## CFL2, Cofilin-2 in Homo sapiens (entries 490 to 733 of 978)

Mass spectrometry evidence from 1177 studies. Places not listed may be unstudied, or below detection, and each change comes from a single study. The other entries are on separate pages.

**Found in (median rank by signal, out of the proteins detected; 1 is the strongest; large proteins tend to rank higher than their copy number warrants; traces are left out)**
  H1688 cells  #1400 of 2200 (1 study)
  kidney organoids  #1800 of 3800 (2 studies, 1600 to 2100)
  Huh7 cells (Homo sapiens with Severe acute respiratory syndrome coronavirus 2)  #2300 of 5900 (2 studies, 2100 to 2500)
  HGEK-16 gingival keratinocytes (Homo sapiens with Aggregatibacter aphrophilus)  #1700 of 3300 (1 study)
  bronchial epithelial cells  #2200 of 5500 (1 study)
  bronchial epithelial cells (Homo sapiens with Severe acute respiratory syndrome-related coronavirus)  #2200 of 5400 (1 study)
  spleen  #1700 of 3200 (1 study)
  A549 cells (Homo sapiens with Simian adenovirus Y25 with Severe acute respiratory syndrome coronavirus 2)  #2400 of 6400 (1 study)
  LNCaP cells  #2400 of 6300 (5 studies, 2000 to 3300)
  lentoid bodies  #2800 of 8700 (1 study)
  HGEK-16 gingival keratinocytes (Homo sapiens with Aggregatibacter actinomycetemcomitans)  #1700 of 3300 (1 study)
  aortic smooth muscle cells  #2200 of 5300 (1 study)
  Hs 766T cells  #1500 of 2400 (2 studies, 1400 to 1500)
  AGS cells  #2200 of 5300 (3 studies, 2100 to 2800)
  SUIT-2 cells  #1500 of 2300 (2 studies, 1400 to 1500)
  astrocytes (Homo sapiens with Severe acute respiratory syndrome coronavirus 2)  #2300 of 5600 (1 study)
  ventricular zone  #1600 of 2600 (1 study)
  22Rv1 cells  #2200 of 5100 (8 studies, middle half 1800 to 2400)
  brainstem organoids  #1700 of 3000 (1 study)
  iPSC-derived macrophages  #2300 of 5300 (3 studies, 62 to 2800)
  iPSC-derived podocytes  #1800 of 3400 (1 study)
  NCI-H23 cells  #2400 of 6100 (2 studies, 1500 to 3400)
  BxPC-3 cells  #1800 of 3300 (3 studies, 190 to 1800)
  EGI-1 cells  #2400 of 5800 (1 study)
  GSC456 glioblastoma stem cells  #2600 of 7000 (1 study)
  kidney  #1800 of 3200 (7 studies, 850 to 2200)
  amnion  #1500 of 2100 (1 study)
  HFE145 cells  #1500 of 2400 (1 study)
  PL45 cells  #1600 of 2500 (1 study)
  MM.1S cells  #2800 of 7600 (2 studies, 120 to 5400)
  HCCLM3 cells  #2400 of 5800 (1 study)
  tumor interstitial fluid  #1500 of 2200 (1 study)
  cultured cancer cells  #2900 of 8300 (1 study)
  H1944 cells  #1700 of 2700 (1 study)
  myospheres  #1600 of 2500 (1 study)
  astrocytes (Homo sapiens with Human immunodeficiency virus 1 with Severe acute respiratory syndrome coronavirus 2)  #2400 of 5600 (1 study)
  Huh7 cells (Homo sapiens with SARS coronavirus)  #2600 of 6500 (1 study)
  LN-229 cells  #1700 of 2900 (1 study)
  MCF-7 cells  #2600 of 6100 (20 studies, middle half 1700 to 3000)
  HGEK-16 gingival keratinocytes (Homo sapiens with Aggregatibacter aphrophilus with Aggregatibacter actinomycetemcomitans)  #1900 of 3300 (1 study)
  gastric cancer cell lines  #2800 of 7500 (1 study)
  3D bone model  #1900 of 3300 (1 study)
  entorhinal cortex  #2300 of 4800 (1 study)
  HPDE cells  #1700 of 2500 (1 study)
  Huh7 cells (Homo sapiens with MERS coronavirus)  #2800 of 6900 (1 study)
  alveolar type 2 epithelial cells  #1700 of 2600 (1 study)
  cortical plate  #1700 of 2600 (1 study)
  451Lu cells  #2100 of 4000 (1 study)
  OMM2.3 cells  #1900 of 3300 (1 study)
  iPSC-derived midbrain progenitor cells  #2800 of 6700 (1 study)
  UPMM2 cells  #1900 of 3000 (1 study)
  pluripotent stem cells  #2500 of 5600 (1 study)
  SW480 cells  #2800 of 6900 (7 studies, 1300 to 2900)
  bone marrow plasma cells  #2400 of 4900 (2 studies, 2000 to 2800)
  colon cancer cells  #2700 of 6100 (1 study)
  olfactory mucosa  #2000 of 3300 (1 study)
  H9 embryonic stem cells  #2300 of 4600 (1 study)
  neural stem cell spheroids  #1800 of 2600 (1 study)
  low-grade serous ovarian cancer cells  #2000 of 3400 (1 study)
  metastatic pancreatic ductal adenocarcinoma tumor  #2900 of 7000 (1 study)
  pleura  #2600 of 5500 (1 study)
  N/TERT keratinocytes  #2400 of 4700 (1 study)
  hepatic progenitor cells  #2000 of 3400 (1 study)
  2102Ep cells  #2000 of 3200 (1 study)
  bronchial epithelial cells (Homo sapiens with Severe acute respiratory syndrome coronavirus 2)  #2600 of 5400 (1 study)
  NCI-H1568 cells  #3000 of 7200 (1 study)
  colorectal cancer organoids  #2800 of 6400 (1 study)
  OV231 cells  #3000 of 7200 (1 study)
  esophagus  #2400 of 4700 (2 studies, 1800 to 3000)
  HGEK-16 gingival keratinocytes  #2000 of 3100 (1 study)
  MCF7 and T47D cells  #3000 of 7400 (1 study)
  embryonic stem cells  #3400 of 9000 (3 studies, 450 to 3400)
  lung tumor  #2700 of 5700 (4 studies, 2300 to 4700)
  HaCaT cells  #3000 of 7100 (4 studies, 1400 to 3800)
  limbal epithelial stem cells  #2300 of 4100 (1 study)
  LM3 cells  #2600 of 5300 (1 study)
  pancreatic islets  #2500 of 4700 (3 studies, 980 to 4600)
  Merkel cell carcinoma xenograft tumor (Homo sapiens with Mus musculus)  #3800 of 11000 (1 study)
  SK-BR-3 cells  #2700 of 5700 (2 studies, 2000 to 3500)
  induced pluripotent stem cells  #3200 of 7800 (11 studies, middle half 2200 to 3700)
  kidney tubules  #2600 of 5000 (1 study)
  trophectoderm-like cells  #3400 of 8600 (1 study)
  CA1 region of hippocampus  #2700 of 5300 (1 study)
  stem cell-derived cerebral organoids  #2800 of 5600 (1 study)
  keratinocytes  #2300 of 4000 (5 studies, 1800 to 3100)
  breast tumor  #2300 of 4000 (2 studies, 360 to 4300)
  cultured breast cell line  #3100 of 6900 (1 study)
  AML cells  #3100 of 6600 (1 study)
  CuFi-5 cells  #2300 of 3700 (1 study)
  skin organoid epidermis  #3200 of 7100 (1 study)
  OE19 cells  #2200 of 3200 (1 study)
  microglia  #3300 of 7200 (1 study)
  pluripotent stem cell-derived neurons  #2500 of 4100 (1 study)
  VCaP cells  #3100 of 6300 (2 studies, 2900 to 3300)
  jejunal mucosa  #3100 of 6400 (1 study)
  A431/CCKBR cells  #2300 of 3500 (1 study)
  ovarian tumor  #3400 of 7300 (3 studies, 1300 to 3600)
  SW480 and SW620 cells  #2400 of 3700 (1 study)
  C3A cells  #2400 of 3400 (1 study)
  liver metastasis  #3400 of 7000 (1 study)
  T47D cells  #2800 of 4800 (7 studies, 1100 to 3900)
  NCI-H660 cells  #3900 of 9500 (1 study)
  Calu-3 cells (Homo sapiens with Severe acute respiratory syndrome coronavirus 2)  #3500 of 7400 (3 studies, 2900 to 3900)
  iPSC-derived cardiac cells  #3400 of 6800 (1 study)
  BT-474 cells  #3200 of 6100 (3 studies, 2800 to 3600)
  THP-1 cells  #3300 of 6500 (2 studies, 3000 to 3600)
  proximal tubular epithelial cells  #3300 of 6400 (1 study)
  nasal mucosa  #2600 of 4000 (1 study)
  embryoid bodies  #3600 of 7200 (1 study)
  rectal cancer  #2700 of 4000 (1 study)
  OE33 cells  #3100 of 5500 (1 study)
  pancreatic neuroendocrine neoplasm  #3500 of 7000 (1 study)
  skull  #3000 of 5100 (1 study)
  Ramos cells  #3500 of 6600 (3 studies, 2500 to 4500)
  Calu-3 cells  #3700 of 7400 (2 studies, 3400 to 4000)
  prostate cancer organoids  #3700 of 7100 (1 study)
  HT-29 cells  #3800 of 7500 (5 studies, 1800 to 5900)
  HBEC3-KT cells  #3000 of 4600 (1 study)
  mammary xenograft tumor (Homo sapiens with Mus musculus)  #4000 of 8100 (1 study)
  craniopharyngioma  #3200 of 5300 (1 study)
  KYSE-270 cells  #4000 of 8300 (1 study)
  SCaBER cells  #3300 of 5400 (1 study)
  OPM-2 cells  #4100 of 8100 (1 study)
  LS1034 cells  #4200 of 7900 (1 study)
  hippocampal graft (Homo sapiens with Mus musculus)  #4100 of 7600 (1 study)
  N/TERT-1 keratinocytes  #3900 of 6900 (1 study)
  A375R cells  #3600 of 5600 (1 study)
  KM12L4a cells  #3600 of 5600 (1 study)
  U937 cells  #4000 of 6800 (2 studies, 3500 to 4400)
  MFM223 and MDA-MB-231 cells  #4100 of 6900 (1 study)
  pancreas  #3900 of 6400 (2 studies)
  THP-1 macrophages  #3600 of 5600 (3 studies, 3500 to 4400)
  SW620 cells  #4200 of 7300 (2 studies, 4000 to 4500)
  Jurkat cells  #4200 of 6800 (3 studies, 220 to 5100)
  jejunal enteroids  #4200 of 6700 (1 study)
  K562 cells  #4400 of 7300 (10 studies, middle half 3700 to 4900)
  tumor  #4100 of 6200 (1 study)
  LS180 cells  #5500 of 11000 (1 study)
  H460 cells  #4200 of 6500 (1 study)
  MDA-MB-468 cells  #4400 of 6700 (3 studies, 3800 to 5300)
  THP-1 macrophages (Homo sapiens with Vaccinia virus)  #4600 of 7200 (1 study)
  KM12SM cells  #4500 of 6700 (1 study)
  skin tumor  #4500 of 6500 (1 study)
  D283 Med cells  #5500 of 9600 (1 study)
  KM12C cells  #4700 of 6800 (1 study)
  LP-1 cells  #5200 of 8100 (1 study)
  NALM-6 cells  #5200 of 8100 (1 study)
  OCI-Ly1 cells  #5200 of 7900 (1 study)
  urothelial cells  #5100 of 7500 (1 study)
  urothelial cells (Homo sapiens with BK polyomavirus)  #5200 of 7500 (1 study)

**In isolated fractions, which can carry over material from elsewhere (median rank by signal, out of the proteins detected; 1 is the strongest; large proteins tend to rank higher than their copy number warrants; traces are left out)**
  A549 cells, early endosomes (Homo sapiens with Influenza A virus)  #43 of 7400 (1 study)
  A549 cells, late endosomes (Homo sapiens with Influenza A virus)  #54 of 7200 (1 study)
  endothelial cell-pericyte junctions, cell-cell junctions  #31 of 630 (1 study)
  iPSC-derived motor neurons, synaptosomes  #140 of 3300 (1 study)
  brain white matter, myelin  #160 of 4600 (1 study)
  HIPEC cells, extracellular vesicles  #120 of 2200 (1 study)
  brain microvascular endothelial cells, extracellular vesicles  #150 of 2900 (1 study)
  myotubes, culture medium  #140 of 2500 (1 study)
  HIPEC cells, extracellular vesicles (Homo sapiens with Human betaherpesvirus 5)  #140 of 2300 (1 study)
  liver, RIPA-soluble fraction  #140 of 2200 (1 study)
  HUVEC, extracellular vesicles (Homo sapiens with Zika virus)  #92 of 660 (1 study)
  BJ fibroblasts, protein aggregates  #160 of 1500 (1 study)
  brain, sarkosyl-insoluble fraction  #220 of 2500 (1 study)
  iPSC-derived astrocytes, extracellular vesicles  #260 of 3600 (1 study)
  NCCIT cells, membranes  #270 of 3400 (1 study)
  iPSC-derived astrocytes, extracellular vesicles (Homo sapiens with JC polyomavirus)  #290 of 3600 (1 study)
  liver, RIPA-insoluble fraction  #200 of 1600 (1 study)
  HCT116 cells, extracellular vesicles  #140 of 630 (1 study)
  urine, extracellular vesicles  #230 of 1700 (2 studies, 120 to 340)
  cancer-associated myofibroblasts, culture medium  #180 of 1000 (1 study)
  Expi293F cells, extracellular vesicles  #320 of 2900 (1 study)
  Huh7 cells, culture medium  #230 of 1400 (1 study)
  MDA-MB-231 cells, cytosol  #400 of 4200 (1 study)
  pancreatic stellate cells, culture medium  #290 of 2100 (1 study)
  iPSC-derived astrocytes, culture medium  #360 of 3100 (1 study)
  MRC-5 cells, membranes  #200 of 870 (1 study)
  primary hepatocytes, culture medium  #210 of 870 (1 study)
  HEK293F cells, cytoplasm  #550 of 5700 (1 study)
  stem cells from human exfoliated deciduous teeth, culture medium  #350 of 2100 (1 study)
  virions (Zaire ebolavirus with Homo sapiens)  #440 of 3300 (1 study)
  fibroblasts, cytosol (Homo sapiens with Murine respirovirus)  #590 of 5900 (1 study)
  H69AR cells, membranes  #220 of 830 (1 study)
  MDA-MB-231 cells, extracellular vesicles  #270 of 1200 (4 studies, 110 to 420)
  HEK293F cells, cytosol  #430 of 2900 (1 study)
  dental pulp stem cells, culture medium  #390 of 2300 (1 study)
  fibroblasts, cytosol  #640 of 6100 (1 study)
  cingulate gyrus, sarkosyl-insoluble fraction  #270 of 1100 (1 study)
  foreskin fibroblasts, nucleus  #560 of 4500 (1 study)
  glioblastoma cells, culture medium  #410 of 2300 (1 study)
  engineered vascular tissue, soluble extract  #770 of 8100 (1 study)
  engineered vascular tissue, ECM-enriched extract (guanidine)  #760 of 7800 (1 study)
  hippocampus, extracellular vesicles  #250 of 870 (1 study)
  IMR-90 cells, soluble fraction  #760 of 7100 (1 study)
  foreskin fibroblasts, cytoplasm  #700 of 5900 (1 study)
  SiHa cells, cytoplasm  #440 of 2200 (1 study)
  BEAS-2B cells, cytoplasm  #590 of 3800 (1 study)
  WI-26 fibroblasts, culture medium  #430 of 2000 (1 study)
  brain, extracellular vesicles  #470 of 2400 (2 studies, 240 to 710)
  aorta, whole extract  #430 of 2000 (1 study)
  PANC-1 cells, culture medium  #520 of 2800 (1 study)
  SW480 cells, culture medium  #690 of 5100 (1 study)
  HEK293T cells, extracellular vesicles  #570 of 3400 (2 studies, 530 to 600)
  HEK293 cells, culture medium  #510 of 2500 (1 study)
  PANC-1 cells, extracellular vesicles  #520 of 2500 (1 study)
  MIA PaCa-2 cells, culture medium  #520 of 2600 (2 studies, 470 to 570)
  C-33 A cells, cytoplasm  #490 of 2300 (1 study)
  frontal cortex, sarkosyl-insoluble fraction  #480 of 2100 (1 study)
  retina, extracellular vesicles  #380 of 1300 (1 study)
  frontal cortex, aggregate-depleted supernatant  #420 of 1500 (1 study)
  angular gyrus, Sarkosyl-soluble fraction  #690 of 4000 (1 study)
  LS1034 cells, culture medium  #820 of 5700 (1 study)
  trophectoderm stem cells, extracellular vesicles  #520 of 2300 (1 study)
  ASC52telo cells, extracellular vesicles  #670 of 3700 (1 study)
  HUVEC, culture medium  #620 of 3100 (1 study)
  bone marrow mesenchymal stromal cells, culture medium  #490 of 1900 (1 study)
  NB-EBC1 cells, plasma membrane  #810 of 5000 (1 study)
  U2OS cells, mitochondrial membranes  #690 of 3600 (1 study)
  HEK293 cells, mitochondria  #980 of 7000 (2 studies, 480 to 1500)
  fibroblasts, mitochondria-enriched membranes  #650 of 3100 (1 study)
  substantia nigra, neuromelanin granules  #500 of 1800 (1 study)
  MDA-MB-231 cells, culture medium  #590 of 2500 (2 studies, 470 to 710)
  pancreatic ductal adenocarcinoma cells, secretome  #660 of 3100 (1 study)
  HCT116 cells, culture medium  #600 of 2400 (2 studies, 560 to 640)
  lung cancer cell lines, culture medium  #800 of 4100 (1 study)
  umbilical vein endothelial cells, mitochondria (Homo sapiens with Acinetobacter baumannii)  #630 of 2600 (1 study)
  virions (Human betaherpesvirus 5 with Homo sapiens)  #660 of 2800 (1 study)
  spinal cord, synaptoneurosomes  #960 of 5500 (1 study)
  hippocampus, lysis buffer extract  #850 of 4300 (1 study)
  HEK293 cells, cytosol  #760 of 3500 (1 study)
  RKO cells, culture medium  #610 of 2200 (1 study)
  HEK293F cells, nucleus  #940 of 5100 (1 study)
  IMR-5 cells, plasma membrane  #910 of 4500 (1 study)
  cancer-associated fibroblasts, culture medium  #890 of 4100 (1 study)
  HEK293T cells, microsomes  #1100 of 6400 (1 study)
  cerebral cortex, synaptoneurosomes  #1000 of 5400 (1 study)
  HEK293 cells, nucleoplasm  #920 of 4000 (1 study)
  BEAS-2B cells, nucleus  #870 of 3600 (1 study)
  U2OS cells, mitochondria-enriched membranes  #920 of 3900 (1 study)
  U2OS cells, microtubule-enriched residue  #790 of 2800 (1 study)
  white matter, extracellular vesicles  #890 of 3500 (1 study)
  HCT116 cells, membranes  #930 of 3800 (1 study)
  retina, lysis buffer extract  #1000 of 4400 (1 study)
  LAPC-4 cells, extracellular vesicles  #1200 of 5600 (1 study)
  HEK293T cells, mitochondria  #830 of 2800 (1 study)